== At3g06390 CASP-like protein 1D2 in Arabidopsis thaliana ==

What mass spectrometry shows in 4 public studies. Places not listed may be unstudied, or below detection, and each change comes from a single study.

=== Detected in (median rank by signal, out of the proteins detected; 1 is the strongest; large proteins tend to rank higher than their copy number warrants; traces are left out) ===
* root — no. 2200 of 4800 (3 studies, 950 to 3700)
* seed — no. 5400 of 7800 (1 study)

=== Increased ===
* roots of 11-day-old Arabidopsis thaliana seedlings; 10 mM KNO3 vs 1 mM KNO3, in Col-0 wild type: 3.6× (n=4)